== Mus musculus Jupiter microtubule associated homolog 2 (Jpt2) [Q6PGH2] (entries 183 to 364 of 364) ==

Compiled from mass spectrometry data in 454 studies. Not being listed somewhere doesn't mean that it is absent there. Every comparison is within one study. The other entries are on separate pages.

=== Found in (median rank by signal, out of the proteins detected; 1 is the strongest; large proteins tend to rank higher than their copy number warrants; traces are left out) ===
osteoclasts; no. 2000 of 3400 (1 study)
lung; no. 2600 of 6000 (14 studies, middle half 2300 to 3300)
colon (Mus musculus with Citrobacter rodentium); no. 2400 of 4700 (1 study)
cortical cultures; no. 1800 of 2700 (2 studies, 600 to 2900)
cerebellum; no. 2700 of 6300 (4 studies, 2000 to 4100)
activated B cells; no. 3100 of 7800 (2 studies, 2100 to 4000)
cortical GFP-negative cells; no. 2400 of 4700 (1 study)
spleen B cells; no. 2700 of 5900 (2 studies, 2500 to 2900)
RAW264.7 cells (Mus musculus with Streptococcus suis); no. 1900 of 2800 (1 study)
preosteoclasts; no. 2700 of 5600 (1 study)
submandibular gland; no. 2300 of 3900 (1 study)
C2C12 cells; no. 2900 of 6100 (2 studies, 830 to 4900)
colon; no. 2600 of 4800 (7 studies, 1300 to 2900)
sciatic nerve; no. 2800 of 5800 (2 studies, 1900 to 3800)
forepaw; no. 2200 of 3500 (1 study)
calvaria; no. 2600 of 4600 (1 study)
liver sinusoidal endothelial cells; no. 3100 of 6500 (1 study)
liver; no. 2900 of 5700 (49 studies, middle half 2300 to 3300)
spinal cord neural stem cells; no. 2800 of 5400 (1 study)
B cells; no. 3200 of 6800 (2 studies, 2300 to 4000)
glomerulus; no. 3100 of 6200 (2 studies, 2100 to 4000)
testis; no. 3600 of 8400 (3 studies, 2400 to 4200)
cortical neurons (Mus musculus with West Nile virus); no. 2700 of 4800 (1 study)
KP-1 cells; no. 2400 of 3600 (1 study)
Th17 cells; no. 2700 of 4600 (2 studies, 2000 to 3400)
C2C12 myotubes; no. 2400 of 3700 (2 studies, 2400 to 2500)
subcutaneous white adipose tissue; no. 3100 of 6100 (3 studies, 2000 to 4400)
heart; no. 3000 of 5600 (4 studies, 2300 to 3700)
kidney glomerulus; no. 3800 of 8800 (1 study)
cortico-hippocampal neurons; no. 2600 of 3800 (1 study)
brainstem; no. 2900 of 5000 (2 studies, 2000 to 3900)
cerebral cortex; no. 3500 of 7100 (2 studies, 3000 to 4100)
γδT17 cells; no. 3300 of 6100 (1 study)
glomeruli; no. 4200 of 9700 (1 study)
lung fibroblasts; no. 3600 of 7100 (1 study)
astrocytes; no. 3500 of 6800 (2 studies, 3100 to 4000)
kidney tubules; no. 3400 of 6100 (2 studies, 3200 to 3600)
hippocampus; no. 3600 of 6700 (6 studies, 2400 to 4700)
aorta; no. 3000 of 4600 (2 studies, 3000 to 3100)
mammary xenograft tumor (Homo sapiens with Mus musculus); no. 4000 of 8100 (1 study)
hypothalamus; no. 3700 of 6700 (4 studies, 2500 to 3900)
subcutaneous adipose tissue; no. 3600 of 6200 (2 studies, 1700 to 5500)
forebrain; no. 4100 of 7600 (1 study)
retina; no. 4200 of 7700 (1 study)
brain; no. 4200 of 7400 (9 studies, middle half 2300 to 4600)
thalamus; no. 5000 of 8800 (1 study)
intestinal epithelial cells; no. 4600 of 7300 (1 study)
paw skin; no. 4700 of 6900 (2 studies, 4400 to 5000)
brown adipose tissue; no. 5100 of 7900 (1 study)
spinal cord macrophages; no. 5800 of 8400 (1 study)

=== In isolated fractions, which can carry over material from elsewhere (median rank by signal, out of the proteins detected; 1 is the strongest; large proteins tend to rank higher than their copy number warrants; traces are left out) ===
brain microvessels, microvascular fragments; no. 280 of 9100 (1 study)
brain endothelial cells, culture medium; no. 210 of 2000 (1 study)
bone marrow-derived macrophages, phagosomes; no. 220 of 2100 (1 study)
iKras PDAC cells, OOPS organic phase; no. 310 of 2600 (1 study)
MIN6 cells, culture medium; no. 250 of 1100 (1 study)
MC38 cells, culture medium; no. 370 of 1800 (1 study)
bone marrow, cytoplasm; no. 780 of 7300 (1 study)
stem cells, chromatin; no. 650 of 4300 (1 study)
embryonic stem cells, cytosol; no. 640 of 3300 (1 study)
hepatic stellate cells, cytosol; no. 640 of 3100 (1 study)
cancer-associated fibroblasts, culture medium; no. 740 of 3400 (1 study)
9091 pancreatic cancer cells, culture medium; no. 680 of 2700 (1 study)
MH-S cells, extracellular vesicles; no. 890 of 4300 (1 study)
astrocytes, culture medium; no. 840 of 3400 (1 study)
mesothelial cells, cytosol; no. 980 of 4200 (1 study)
embryonic stem cells, chromatin; no. 1600 of 7900 (1 study)
pancreas, soluble fraction; no. 1200 of 4000 (1 study)
small intestinal epithelial cells, cytosol; no. 1400 of 4900 (1 study)
mesothelial cells, membranes; no. 1600 of 6000 (1 study)
bone marrow, membranes; no. 2500 of 8900 (1 study)

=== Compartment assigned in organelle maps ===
cytoplasm; liver

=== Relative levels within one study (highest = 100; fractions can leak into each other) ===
thymus 100, lung 49, spleen 47
late 2-cell embryo 100, 4-cell embryo 93, late 1-cell embryo 83, MII oocytes 72, down to blastocyst 28
kidney 100, liver 97, brain 51
small intestine 100, large intestine 73, liver 49, kidney 43, down to brain 14
fractions of neural stem cells: cytosol 100, whole 35, nucleus 5
tectum 100, striatum 100, cerebellum 92, septum 90, down to frontal cortex 47

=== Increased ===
low-quality vs standard-quality feeder layer, medium at 16 h, in conditioned medium of lethally irradiated mouse 3T3-J2 fibroblast feeder cells: 1.9-fold (n=3)
activated vs naive, in primary B cells from mouse lymph nodes: 1.8-fold (n=3)
LPS and IL-4 (24 h) vs naive, in CD19+ B cells sorted from lymph nodes of adult C57BL/6 mice: 1.5-fold (n=3)
anti-CD40 + IL-4 (40 h) vs naive, in B cells purified from lymph nodes of adult C57BL/6 mice: 1.6-fold (n=3)
anti-IgM (40 h) vs naive, in B cells purified from lymph nodes of adult C57BL/6 mice: 1.6-fold (n=3)
anti-IgM + anti-CD40 (40 h) vs naive, in B cells purified from lymph nodes of adult C57BL/6 mice: 1.5-fold (n=3)
anti-IgM + anti-CD40 + IL-4 (40 h) vs naive, in B cells purified from lymph nodes of adult C57BL/6 mice: 1.8-fold (n=3)
anti-IgM + IL-4 (40 h) vs naive, in B cells purified from lymph nodes of adult C57BL/6 mice: 1.9-fold (n=3)
high-fat diet vs normal chow diet, in interscapular brown adipose tissue of mice: 1.9-fold (n=4)
CD3/CD28 stimulation for 48 h vs not stimulated, Foxk1 knockout, in CD8+ T cells from wild-type mice: 1.9-fold (n=4)
lysolecithin lesion at 7 dpi vs no injection, in corpus callosum of mice: 2.5-fold (n=4)
lysolecithin lesion at 14 dpi vs no injection, in corpus callosum of mice: 2.2-fold (n=5)
48 h vs 0 h, in mouse embryonic stem cell-derived gastruloids: 2-fold (n=3)
72 h vs 0 h, in mouse embryonic stem cell-derived gastruloids: 1.5-fold (n=3)
96 h vs 0 h, in mouse embryonic stem cell-derived gastruloids: 1.6-fold (n=3)
Lrrc58 siRNA B vs scramble siRNA, in primary hepatocytes isolated from mouse liver, cultured: 1.3-fold (n=5)
high-fat diet-induced obesity vs chow-fed control, in inguinal white adipose tissue of adult male C57BL/6J mice: quantified only in high-fat diet (n=5)
wild-type Citrobacter rodentium infection vs uninfected, in intestinal epithelial cells isolated from the colon of mice: 1.4-fold (n=2)
CCl4 vs olive oil control, in liver of male C57BL/6 mice: 1.6-fold (n=3)
hepatocyte Tsc1 knockout vs wild type, in livers of adult female mice after 24 h fasting: 1.4-fold (n=4)
hepatocyte Tsc1 knockout with RagA GTP vs wild type, in livers of adult female mice after 24 h fasting: 2.1-fold (n=4)
advanced NASH (fibrotic) vs normal, in liver of mice: 1.6-fold (n=8)
hepatocyte-specific Atg7 knockout vs control, in cytoplasmic fraction of livers from 3-month-old C57BL/6 mice: 3.8-fold
hepatocyte Atg7 knockout with p62 S351A vs control, in cytoplasmic fraction of livers from 3-month-old C57BL/6 mice: 2.8-fold
hepatocyte Atg7 knockout with p62 T352A vs control, in cytoplasmic fraction of livers from 3-month-old C57BL/6 mice: 1.9-fold
partial hepatectomy vs control, in liver of mice: 2.1-fold (n=7)
high-fat diet vs normal chow diet, in liver of mice: 1.6-fold (n=8)
postnatal day 5 vs day 2, in oocytes isolated from mouse ovaries: 4.5-fold (n=6)
postnatal day 10 vs day 5, in oocytes isolated from mouse ovaries: 1.5-fold (n=6)
Pkp2 conditional knockout vs control, in right ventricle of mice: 1.5-fold (n=5)
chronic hypoxia vs standard chow diet (normoxia), in right ventricle of adult mice: 3.1-fold (n=4)
round spermatids vs late diplotene spermatocytes, in sorted male germ cells from mouse testis: 2-fold (n=3)
activated (CD11a-positive) vs control (CD11a-negative) CD4+ T cells, in P2rx7 knockout mice, in flow-sorted splenic CD4+ T cells from Plasmodium chabaudi-infected mice at day 6 of infection: quantified only in P2rx7-/- activated (n=3)
high-fat diet vs control diet, in subcutaneous white adipose tissue of adult male C57BL/6 mice: 2.1-fold (n=6)
high-fat diet vs control diet, in visceral white adipose tissue of adult male C57BL/6 mice: 1.6-fold (n=6)
high-fat diet in low responders vs control diet, in visceral white adipose tissue of adult male C57BL/6 mice: 1.9-fold (n=6)

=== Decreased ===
Myc knockout vs control, in splenic follicular B cells from mice, sorted and activated in culture with anti-IgM and IL-4 for 24 h: 1.5-fold (n=3)
rapamycin vs no rapamycin, both with anti-IgM + anti-CD40 + IL-4, in primary B cells from mouse lymph nodes, activated in culture: 1.5-fold (n=3)
TLR9 ligand added vs none, in wild-type B cells stimulated with anti-IgM and anti-CD40, in splenic CD23+ B cells from mice, purified and stimulated in vitro: 1.4-fold (n=4)
TLR9 ligand added vs none, in Rock1 knockout B cells stimulated with anti-IgM and anti-CD40, in splenic CD23+ B cells from mice, purified and stimulated in vitro: 1.4-fold (n=4)
blastocyst vs full-grown oocyte, in blastocysts from C57BL/6J female x PWK/PhJ male mice, cultured in vitro from 8-cell embryos vs full-grown oocytes of C57BL/6J female mice: 2.8-fold (n=2)
Compound 27 Elovl1 inhibitor (7 days) vs vehicle, in membrane fraction of bone marrow cells from INR leukemic mice co-cultured with bone marrow endothelial cells: 1.5-fold (n=3)
4 weeks vs 1 week of age, in brain of C57BL/6J mice: 3.3-fold (n=9)
CD3/CD28 activation for 48 h vs non-stimulated, empty vector, in primary CD4+ T cells from mice transduced with an empty vector: 1.6-fold (n=4)
CRM12 C. rodentium-attached cells (6 dpi) vs uninfected, in EpCAM+ colonic epithelial cells sorted from distal colon of C57BL/6 mice: 1.4-fold (n=3)
C. rodentium-attached vs non-attached cells, CRM12 infection at 6 dpi, in EpCAM+ colonic epithelial cells sorted from distal colon of C57BL/6 mice: 1.5-fold (n=3)
ZNG1 mutant vs wild type, both with Beng50, in cultured mouse cells with mutant ZNG1 vs cultured mouse cells with wild-type ZNG1: 1.7-fold (n=4)
CYLD-deficient vs wild-type, day 4 of reprogramming, in mouse embryonic fibroblasts and early iPSC colonies during reprogramming with Yamanaka factors: 1.5-fold (n=3)
day 4 neutrophils vs day 0 progenitors, control cells, in neutrophils differentiated from mouse Hoxb8 cells for 4 days vs mouse Hoxb8 cell-derived progenitors, before differentiation: 2.9-fold (n=3)
differentiated enterocyte-like state (Wnt inhibition with IWP-2) vs crypt-like state (Wnt stimulation with CHIR99021), in mini-gut organoids grown from mouse Lgr5+ intestinal stem cells in Matrigel: 1.5-fold (n=3)
differentiated (Wnt inhibition, IWP-2) vs crypt-like (Wnt stimulation, CHIR99021), in mini-gut organoids grown in Matrigel from mouse Lgr5+ intestinal stem cells: 1.5-fold (n=3)
4 weeks vs 1 week of age, in kidney of C57BL/6J mice: 1.7-fold (n=10)
NPLC0393 vs no NPLC0393, both with CCl4, in liver of male C57BL/6 mice: 1.6-fold (n=3)
Suox knockout vs wild type, in liver of mice: 1.7-fold (n=5)
p62 T352A knock-in vs p62 wild type, both with hepatocyte Atg7 knockout, in cytoplasmic fraction of livers from 3-month-old C57BL/6 mice: 2.6-fold
osmotic stress (sucrose 450 mosm/L, 24 h) vs control medium, both mock transfected, in mouse embryonic fibroblast (MEF) cells: 2.4-fold (n=5)
osmotic stress (sucrose 450 mosm/L, 24 h) vs control medium, both Bpgm knockdown, in mouse embryonic fibroblast (MEF) cells: 2.3-fold (n=5)
E15.5 vs E14, in neocortex lysate of CD-1 mice: 1.9-fold (n=3)
cycloheximide vs control, in mouse NIH/3T3 fibroblasts: 1.8-fold (n=4)
24 h 2D culture of primary hepatocytes vs whole liver, in primary hepatocytes isolated from liver of adult male C57BL/6NTac mice and 2D-cultured vs liver of adult male C57BL/6NTac mice: 2.8-fold (n=8)
DMXAA (4 h) vs DMSO, in serum-free conditioned medium of mouse RAW264.7 macrophage cells: 2.3-fold (n=3)
early diplotene vs late pachytene spermatocytes, in sorted male germ cells from mouse testis: 2.4-fold (n=3)
cold (5 °C) vs thermoneutral (30 °C), 3 weeks, in subcutaneous white adipose tissue of male C57BL/6J mice: 1.7-fold (n=5)
hypoxia vs normoxia, wild type, in murine T cells: 1.8-fold (n=4)

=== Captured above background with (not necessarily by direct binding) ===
astrocyte TurboID pull-down vs tdTomato control pull-down, both PBS-injected, in streptavidin pull-downs of biotinylated proteins from cortex of adult mice with astrocyte-specific AAV expression: quantified only in TurboID PBS (n=3)
astrocyte TurboID pull-down vs tdTomato control pull-down, both LPS-injected, in streptavidin pull-downs of biotinylated proteins from cortex of adult mice with astrocyte-specific AAV expression: quantified only in TurboID LPS (n=3)
TH-Cre;Rosa26-TurboID biotinylated-protein pull-down vs wild-type without TurboID, in streptavidin pull-downs from brainstem of adult mice: quantified only in TurboID mice (n=3)
TurboID-expressing cells vs untransduced cells, both with biotin and PBS, in streptavidin pull-downs of biotinylated proteins from BV-2 mouse microglia expressing TurboID alone vs streptavidin pull-downs of biotinylated proteins from untransduced BV-2 mouse microglia: quantified only in TurboID PBS (n=3)
AP-2α pull-down vs control IgG, in anti-AP-2α pull-downs from embryonic mouse telencephalon (cortex) lysates vs anti-IgG pull-downs from embryonic mouse telencephalon (cortex) lysates: quantified only in AP-2α pull-down (n=5)
biotin-labelled p300 proximity pull-down vs no-biotin control, in streptavidin pull-downs from mouse embryonic stem cells expressing a p300 proximity-labelling fusion: quantified only in Plus biotin (n=6)
biotin-labelled p300 proximity pull-down vs no-biotin control, in streptavidin pull-downs from mouse gastruloids expressing a p300 proximity-labelling fusion: 2.9-fold (n=3)
TMEM192-3xHA anti-HA LysoIP vs untagged background, cells expressing human APOE3, in anti-HA lysosome immunoprecipitates from mouse Neuro-2a neuroblastoma cells: 820-fold (n=3)
MCM2-TurboID pull-down vs control, in streptavidin pull-downs of biotinylated proteins from S-phase synchronized mouse NIH3T3 cells: 29-fold (n=2)
POLE3-TurboID pull-down vs control, in streptavidin pull-downs of biotinylated proteins from S-phase synchronized mouse NIH3T3 cells: 28-fold (n=2)
POLE4-TurboID pull-down vs control, in streptavidin pull-downs of biotinylated proteins from S-phase synchronized mouse NIH3T3 cells: 7.3-fold (n=2)
Anxa1-Cre APEX2 pull-down vs Cre-negative control, Lrrk2 G2019S vehicle, in streptavidin pull-downs of APEX2-biotinylated proteins from the striatum of adult mice with Anxa1-Cre-targeted dopamine axons: quantified only in G2019S vehicle (n=3)

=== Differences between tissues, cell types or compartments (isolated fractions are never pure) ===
cerebellum vs frontal cortex, in Mus musculus: 1.9-fold higher (n=8)
GFP-positive vs reporter-negative cells, in FACS-sorted cells from mouse embryonic stem cell-derived gastruloids: 1.6-fold lower (n=3)
RFP-positive vs reporter-negative cells, in FACS-sorted cells from mouse embryonic stem cell-derived gastruloids: 3-fold lower (n=3)
kidney vs brain, in Mus musculus: 1.9-fold higher (n=2)
kidney vs liver, ZT4, in Mus musculus nuclear extract: 2.1-fold higher (n=3)
Lgr5-high cells vs Lgr5-low cells, in Mus musculus: 2-fold higher (n=12)
liver vs brain, in Mus musculus: 1.9-fold higher (n=2)
nucleus vs whole cell input, in mouse neural stem cells: 7.3-fold lower (n=4)
nucleus vs cytosol, in mouse neural stem cells: 21-fold lower (n=4)
pDC vs cDC1, in Mus musculus: 1.7-fold lower (n=4)
thymus vs spleen, in Mus musculus: 1.8-fold higher (n=3)

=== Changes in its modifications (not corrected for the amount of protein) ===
S30 phosphorylation (Q6PGH2): insulin (100 nM, 10 min) vs no insulin, in control cells, in mouse 3T3-L1 adipocytes differentiated in culture: 5.7-fold higher (n=6)
S30 phosphorylation (Q6PGH2): insulin (100 nM, 10 min) vs no insulin, in chronic insulin-treated cells, in mouse 3T3-L1 adipocytes differentiated in culture: 5.1-fold higher (n=4)
S30 phosphorylation (Q6PGH2): insulin (100 nM, 10 min) vs no insulin, in TNF-treated cells, in mouse 3T3-L1 adipocytes differentiated in culture: 2.5-fold higher (n=4)
S30 phosphorylation (Q6PGH2): insulin (100 nM, 10 min) vs no insulin, in MPQ-treated cells, in mouse 3T3-L1 adipocytes differentiated in culture: 5.5-fold higher (n=4); this study has 3 more such comparisons
S30 phosphorylation (Q6PGH2): HBSS starvation (1 h) vs fed DMEM, in ULK1-re-expressing cells, in ULK1/ULK2 double knockout mouse embryonic fibroblasts: 2.1-fold lower (n=5)
S97 phosphorylation (Q6PGH2): BCNU and auranofin (2 h) vs untreated, both stimulated with insulin, in 3T3-L1 adipocytes differentiated in culture from fibroblasts: 2.7-fold lower (n=4)
S97 phosphorylation (Q6PGH2): insulin stimulation vs no insulin, both untreated, in 3T3-L1 adipocytes differentiated in culture from fibroblasts: quantified only in control insulin (n=4)
S97 phosphorylation (Q6PGH2): insulin (100 nM, 10 min) vs no insulin, in control cells, in mouse 3T3-L1 adipocytes differentiated in culture: quantified only in control insulin (n=6)
S97 phosphorylation (Q6PGH2): insulin (100 nM, 10 min) vs no insulin, in dexamethasone-treated cells, in mouse 3T3-L1 adipocytes differentiated in culture: quantified only in dex insulin (n=4)
S97 phosphorylation (Q6PGH2): insulin (100 nM, 10 min) vs no insulin, in TNF-treated cells, in mouse 3T3-L1 adipocytes differentiated in culture: 8.8-fold higher (n=4)
S97 phosphorylation (Q6PGH2): insulin (100 nM, 10 min) vs no insulin, in MPQ-treated cells, in mouse 3T3-L1 adipocytes differentiated in culture: quantified only in MPQ insulin (n=4); this study has 3 more such comparisons
S97 phosphorylation (Q6PGH2): HBSS starvation (1 h) vs fed DMEM, in ULK1-re-expressing cells, in ULK1/ULK2 double knockout mouse embryonic fibroblasts: 3.5-fold lower (n=5)
S97 phosphorylation (Q6PGH2): p38a deletion (4-hydroxytamoxifen) vs ethanol vehicle, in mouse mammary tumour cells with a conditional p38a (Mapk14) allele, SILAC-labelled cultures, phosphopeptide-enriched: 1.8-fold higher (n=7)
S97 phosphorylation (Q6PGH2): day 3 vs day 1 after plating, wild-type Erk1, in mouse NIH3T3 cell clones stably expressing human Erk1: 2-fold lower (n=3)
S97 phosphorylation (Q6PGH2): day 3 vs day 1 after plating, Erk1 R84H, in mouse NIH3T3 cell clones stably expressing human Erk1: 4.8-fold lower (n=3)
S97 phosphorylation (Q6PGH2): day 3 vs day 1 after plating, Erk1 R84S, in mouse NIH3T3 cell clones stably expressing human Erk1: 2.3-fold lower (n=3)
T134 phosphorylation (Q6PGH2): HBSS starvation (1 h) vs fed DMEM, in ULK1-re-expressing cells, in ULK1/ULK2 double knockout mouse embryonic fibroblasts: 4.2-fold lower (n=5)
T76 phosphorylation (Q6PGH2): 4OHT induction of cRAF-ErT2 (2 h) vs non-induced, both with DMSO, in Erk1-knockout, Erk2-null mouse embryonic stem cells expressing analogue-sensitive Erk2 Q103A and inducible cRAF-ErT2: 1.4-fold higher (n=3)